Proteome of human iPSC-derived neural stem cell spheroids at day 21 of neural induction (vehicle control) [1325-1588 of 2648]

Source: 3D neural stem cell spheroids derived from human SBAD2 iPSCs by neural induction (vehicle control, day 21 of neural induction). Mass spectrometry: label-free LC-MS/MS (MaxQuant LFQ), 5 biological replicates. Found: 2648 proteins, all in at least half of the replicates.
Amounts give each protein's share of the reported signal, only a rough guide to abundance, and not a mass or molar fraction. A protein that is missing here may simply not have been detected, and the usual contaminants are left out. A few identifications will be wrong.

gene name	protein name	abundance (ppm)
PRCP	Lysosomal Pro-X carboxypeptidase	79
GPD2	Glycerol-3-phosphate dehydrogenase, mitochondrial	79
ATAD3A	ATPase family AAA domain-containing protein 3A	79
TMED9	Transmembrane emp24 domain-containing protein 9	79
NCAPD2	Condensin complex subunit 1	79
FKBP8	Peptidyl-prolyl cis-trans isomerase FKBP8	79
LETM1	Mitochondrial proton/calcium exchanger protein	79
RBM3	RNA-binding protein 3	79
ACADVL	Very long-chain specific acyl-CoA dehydrogenase, mitochondrial	79
EHMT1	Histone-lysine N-methyltransferase EHMT1	79
WLS	Protein wntless homolog	78
LSS	Lanosterol synthase	78
DHFR	Dihydrofolate reductase	78
PCCA	Propionyl-CoA carboxylase alpha chain, mitochondrial	78
WDHD1	WD repeat and HMG-box DNA-binding protein 1	78
AP2M1	AP-2 complex subunit mu	78
RAVER1	Ribonucleoprotein PTB-binding 1	78
TUBB4A	Tubulin beta-4A chain	78
KPNA6	Importin subunit alpha-7	77
TRMT112	Multifunctional methyltransferase subunit TRM112-like protein	77
PMPCB	Mitochondrial-processing peptidase subunit beta	77
GORASP2	Golgi reassembly-stacking protein 2	77
LIN7C	Protein lin-7 homolog C	77
PDE12	2',5'-phosphodiesterase 12	77
ERGIC1	Endoplasmic reticulum-Golgi intermediate compartment protein 1	77
FDXR	NADPH:adrenodoxin oxidoreductase, mitochondrial	77
NAA10	N-alpha-acetyltransferase 10	77
NXF1	Nuclear RNA export factor 1	77
CEMIP2	Cell surface hyaluronidase CEMIP2	77
SRC	Proto-oncogene tyrosine-protein kinase Src	77
LIN28B	Protein lin-28 homolog B	77
LSM3	U6 snRNA-associated Sm-like protein LSm3	76
PPT1	Palmitoyl-protein thioesterase 1	76
LIG1	DNA ligase 1	76
OPA1	Dynamin-like GTPase OPA1, mitochondrial	76
RAB3GAP2	Rab3 GTPase-activating protein non-catalytic subunit	76
HM13	Signal peptide peptidase	76
PPME1	Protein phosphatase methylesterase 1	76
ATOX1	Copper transport protein ATOX1	76
NUP35	Nucleoporin NUP35	75
CRIP2	Cysteine-rich protein 2	75
SCCPDH	Saccharopine dehydrogenase-like oxidoreductase	75
HSDL1	Inactive hydroxysteroid dehydrogenase-like protein 1	75
UMPS	Uridine 5'-monophosphate synthase	75
DDAH1	N(G),N(G)-dimethylarginine dimethylaminohydrolase 1	74
VASP	Vasodilator-stimulated phosphoprotein	74
BOLA2	BolA-like protein 2	74
DKC1	H/ACA ribonucleoprotein complex subunit DKC1	74
SNX3	Sorting nexin-3	74
CPSF1	Cleavage and polyadenylation specificity factor subunit 1	74
TECR	Very-long-chain enoyl-CoA reductase	74
PRPF31	U4/U6 small nuclear ribonucleoprotein Prp31	74
GTF3C4	General transcription factor 3C polypeptide 4	74
STT3A	Dolichyl-diphosphooligosaccharide--protein glycosyltransferase subunit STT3A	74
STAU1	Double-stranded RNA-binding protein Staufen homolog 1	74
FAF2	FAS-associated factor 2	74
SUGP2	SURP and G-patch domain-containing protein 2	74
TRH	Pro-thyrotropin-releasing hormone	74
HINT2	Adenosine 5'-monophosphoramidase HINT2	74
ANXA7	Annexin A7	73
LDHA	L-lactate dehydrogenase A chain	73
MTA1	Metastasis-associated protein MTA1	73
IMPA1	Inositol monophosphatase 1	73
CRYZ	Quinone oxidoreductase	73
ARPC5	Actin-related protein 2/3 complex subunit 5	73
SCARB2	Lysosome membrane protein 2	73
ATP1B3	Sodium/potassium-transporting ATPase subunit beta-3	73
BTF3	Transcription factor BTF3	72
CCAR1	Cell division cycle and apoptosis regulator protein 1	72
PRPF4	U4/U6 small nuclear ribonucleoprotein Prp4	72
SRSF10	Serine/arginine-rich splicing factor 10	72
SALL4	Sal-like protein 4	72
DIAPH1	Protein diaphanous homolog 1	72
SNX12	Sorting nexin-12	72
NOLC1	Nucleolar and coiled-body phosphoprotein 1	72
MANF	Mesencephalic astrocyte-derived neurotrophic factor	72
GDAP1	Ganglioside-induced differentiation-associated protein 1	71
UQCRFS1/UQCRFS1P1	Cytochrome b-c1 complex subunit Rieske, mitochondrial	71
PGM3	Phosphoacetylglucosamine mutase	71
ZC3H18	Zinc finger CCCH domain-containing protein 18	71
UCHL3	Ubiquitin carboxyl-terminal hydrolase isozyme L3	71
NTPCR	Cancer-related nucleoside-triphosphatase	71
QPRT	Nicotinate-nucleotide pyrophosphorylase [carboxylating]	71
CASP3	Caspase-3	71
PITHD1	PITH domain-containing protein 1	71
SEC62	Translocation protein SEC62	70
TTYH3	Protein tweety homolog 3	70
BRD4	Bromodomain-containing protein 4	70
LSM14A	Protein LSM14 homolog A	70
POLR2C	DNA-directed RNA polymerase II subunit RPB3	70
POLD2	DNA polymerase delta subunit 2	70
DIABLO	Diablo IAP-binding mitochondrial protein	69
NOP10	H/ACA ribonucleoprotein complex subunit 3	69
MAP2K6	Dual specificity mitogen-activated protein kinase kinase 6	69
EXOSC6	Exosome complex component MTR3	69
WDR77	Methylosome protein WDR77	69
CSTB	Cystatin-B	69
IVD	Isovaleryl-CoA dehydrogenase, mitochondrial	69
SMAP	Small acidic protein	69
RAB18	Ras-related protein Rab-18	69
MAD1L1	Mitotic spindle assembly checkpoint protein MAD1	69
NDUFA5	NADH dehydrogenase [ubiquinone] 1 alpha subcomplex subunit 5	69
UBXN1	UBX domain-containing protein 1	69
NUDT1	Oxidized purine nucleoside triphosphate hydrolase	69
DLGAP4	Disks large-associated protein 4	69
MYG1	MYG1 exonuclease	68
NUDCD2	NudC domain-containing protein 2	68
NRAS	GTPase NRas	68
TXNDC12	Thioredoxin domain-containing protein 12	68
RBX1	E3 ubiquitin-protein ligase RBX1	68
RNPEP	Aminopeptidase B	68
RAB8A	Ras-related protein Rab-8A	68
FAM136A	Protein FAM136A	68
LSM7	U6 snRNA-associated Sm-like protein LSm7	68
GATAD2B	Transcriptional repressor p66-beta	68
IPO4	Importin-4	67
CRK	Adapter molecule crk	67
CADM1	Cell adhesion molecule 1	67
VPS4B	Vacuolar protein sorting-associated protein 4B	67
PREP	Prolyl endopeptidase	67
GSTO1	Glutathione S-transferase omega-1	67
POLD3	DNA polymerase delta subunit 3	67
PSMG1	Proteasome assembly chaperone 1	67
BAIAP2	BAR/IMD domain-containing adapter protein 2	67
SELENOH	Selenoprotein H	67
MBD3	Methyl-CpG-binding domain protein 3	67
EIF2B1	Translation initiation factor eIF2B subunit alpha	67
CROCC	Rootletin	66
RAB14	Ras-related protein Rab-14	66
MOB1A/MOB1B	MOB kinase activator 1A	66
ECPAS	Proteasome adapter and scaffold protein ECM29	66
EIF1	Eukaryotic translation initiation factor 1	66
ARMCX3	Armadillo repeat-containing X-linked protein 3	66
ARHGAP1	Rho GTPase-activating protein 1	66
EIF2A	Eukaryotic translation initiation factor 2A	66
SMOC1	SPARC-related modular calcium-binding protein 1	66
DDT/DDTL	D-dopachrome decarboxylase	66
RBM22	Pre-mRNA-splicing factor RBM22	66
PICALM	Phosphatidylinositol-binding clathrin assembly protein	66
RAP1GDS1	Rap1 GTPase-GDP dissociation stimulator 1	66
RPS27L	Ribosomal protein eS27-like	66
DRG1	Developmentally-regulated GTP-binding protein 1	66
CD276	CD276 antigen	65
ASNS	Asparagine synthetase [glutamine-hydrolyzing]	65
OXSR1	Serine/threonine-protein kinase OSR1	65
PAIP1	Polyadenylate-binding protein-interacting protein 1	65
NSDHL	Sterol-4-alpha-carboxylate 3-dehydrogenase, decarboxylating	65
MCMBP	Mini-chromosome maintenance complex-binding protein	65
SLTM	SAFB-like transcription modulator	64
NDUFA8	NADH dehydrogenase [ubiquinone] 1 alpha subcomplex subunit 8	64
AP3D1	AP-3 complex subunit delta-1	64
FNBP1L	Formin-binding protein 1-like	64
ACAD9	Complex I assembly factor ACAD9, mitochondrial	64
AGPS	Alkyldihydroxyacetonephosphate synthase, peroxisomal	64
NDUFV1	NADH dehydrogenase [ubiquinone] flavoprotein 1, mitochondrial	64
MCCC2	Methylcrotonoyl-CoA carboxylase beta chain, mitochondrial	64
MFAP1	Microfibrillar-associated protein 1	64
FADS2	Acyl-CoA 6-desaturase	64
CCDC124	Coiled-coil domain-containing protein 124	64
CSNK2A2	Casein kinase II subunit alpha'	64
UBE2V2	Ubiquitin-conjugating enzyme E2 variant 2	63
TM9SF3	Transmembrane 9 superfamily member 3	63
ZMYM4	Zinc finger MYM-type protein 4	63
CARS1	Cysteine--tRNA ligase, cytoplasmic	63
GTPBP1	GTP-binding protein 1	63
COPS7B	COP9 signalosome complex subunit 7b	63
ACSL3	Fatty acid CoA ligase Acsl3	63
EXOSC4	Exosome complex component RRP41	63
NUCB2	Nucleobindin-2	63
CSTF2	Cleavage stimulation factor subunit 2	63
SEC24C	Protein transport protein Sec24C	63
MPDU1	Mannose-P-dolichol utilization defect 1 protein	63
STX7	Syntaxin-7	63
CLTB	Clathrin light chain B	63
CZIB	CXXC motif containing zinc binding protein	63
CD2BP2	CD2 antigen cytoplasmic tail-binding protein 2	62
HP1BP3	Heterochromatin protein 1-binding protein 3	62
TPD52L2	Tumor protein D54	62
DAD1	Dolichyl-diphosphooligosaccharide--protein glycosyltransferase subunit DAD1	62
FAM50A	Protein FAM50A	62
ARL8B	ADP-ribosylation factor-like protein 8B	62
TP53I3	Quinone oxidoreductase PIG3	62
TOMM34	Mitochondrial import receptor subunit TOM34	62
GNG2	Guanine nucleotide-binding protein G(I)/G(S)/G(O) subunit gamma-2	62
SMARCB1	SWI/SNF-related matrix-associated actin-dependent regulator of chromatin subfamily B member 1	62
SLC25A24	Mitochondrial adenyl nucleotide antiporter SLC25A24	62
TSG101	Tumor susceptibility gene 101 protein	61
CAT	Catalase	61
UNC119B	Protein unc-119 homolog B	61
BRK1	Protein BRICK1	61
ATP5MK	ATP synthase F(0) complex subunit k, mitochondrial	61
PRXL2A	Peroxiredoxin-like 2A	61
SLK	STE20-like serine/threonine-protein kinase	61
DBT	Lipoamide acyltransferase component of branched-chain alpha-keto acid dehydrogenase complex, mitochondrial	61
OXCT1	Succinyl-CoA:3-ketoacid coenzyme A transferase 1, mitochondrial	61
FN3KRP	Ketosamine-3-kinase	60
JUP	Junction plakoglobin	60
PRRC2A	Protein PRRC2A	60
ZRANB2	Zinc finger Ran-binding domain-containing protein 2	60
CLIP2	CAP-Gly domain-containing linker protein 2	60
TRMT10C	tRNA methyltransferase 10 homolog C	60
PGP	Glycerol-3-phosphate phosphatase	60
TRIM24	Transcription intermediary factor 1-alpha	60
AASDH	Beta-alanine-activating enzyme	60
MAD2L1	Mitotic spindle assembly checkpoint protein MAD2A	59
PTK7	Inactive tyrosine-protein kinase 7	59
GEMIN5	Gem-associated protein 5	59
PMPCA	Mitochondrial-processing peptidase subunit alpha	59
SPCS3	Signal peptidase complex subunit 3	59
TIPRL	TIP41-like protein	59
GPM6A	Neuronal membrane glycoprotein M6-a	59
RCOR2	REST corepressor 2	59
SURF4	Surfeit locus protein 4	59
SNRPG/SNRPGP15	Small nuclear ribonucleoprotein G	58
CDC42BPB	Serine/threonine-protein kinase MRCK beta	58
PCM1	Pericentriolar material 1 protein	58
RIDA	2-iminobutanoate/2-iminopropanoate deaminase	58
MCTS1/MCTS2	Malignant T-cell-amplified sequence 1	58
NOMO1	BOS complex subunit NOMO1	58
STAM	Signal transducing adapter molecule 1	58
RPL34	Large ribosomal subunit protein eL34	58
PTGR1	Prostaglandin reductase 1	58
SNRPB2	U2 small nuclear ribonucleoprotein B''	58
PDS5A	Sister chromatid cohesion protein PDS5 homolog A	58
MYO5A	Unconventional myosin-Va	58
ZC3H4	Zinc finger CCCH domain-containing protein 4	57
MYL1/MYL3	Myosin light chain 1/3, skeletal muscle isoform	57
ARHGAP35	Rho GTPase-activating protein 35	57
LAMP2	Lysosome-associated membrane glycoprotein 2	57
CDK2	Cyclin-dependent kinase 2	57
HPRT1	Hypoxanthine-guanine phosphoribosyltransferase	57
PQBP1	Polyglutamine-binding protein 1	57
DACH1	Dachshund homolog 1	57
ATL2	Atlastin-2	57
M6PR	Cation-dependent mannose-6-phosphate receptor	56
PRKACA	cAMP-dependent protein kinase catalytic subunit alpha	56
NIF3L1	NIF3-like protein 1	56
PRAF2	PRA1 family protein 2	56
ACP2	Lysosomal acid phosphatase	56
SLC7A5	Large neutral amino acids transporter small subunit 1	56
DR1	Protein Dr1	56
ALDH5A1	Succinate-semialdehyde dehydrogenase, mitochondrial	56
NME4	Nucleoside diphosphate kinase, mitochondrial	56
ZNF462	Zinc finger protein 462	56
WDFY1	WD repeat and FYVE domain-containing protein 1	56
OAT	Ornithine aminotransferase, mitochondrial	56
CCDC12	Coiled-coil domain-containing protein 12	56
SLC44A2	Choline transporter-like protein 2	56
LANCL1	Glutathione S-transferase LANCL1	56
PPIH	Peptidyl-prolyl cis-trans isomerase H	55
NDUFS3	NADH dehydrogenase [ubiquinone] iron-sulfur protein 3, mitochondrial	55
GIT1	ARF GTPase-activating protein GIT1	55
RBM10	RNA-binding protein 10	55
NAT10	RNA cytidine acetyltransferase	55
CORO1A	Coronin-1A	55
NHP2	H/ACA ribonucleoprotein complex subunit 2	55
HBS1L	HBS1-like protein	55
UFM1	Ubiquitin-fold modifier 1	55
COPE	Coatomer subunit epsilon	55
TLE1	Transducin-like enhancer protein 1	55
TAF15	TATA-binding protein-associated factor 2N	55
PPP1CC	Serine/threonine-protein phosphatase PP1-gamma catalytic subunit	54
NDRG2	Protein NDRG2	54
PPP4C	Serine/threonine-protein phosphatase 4 catalytic subunit	54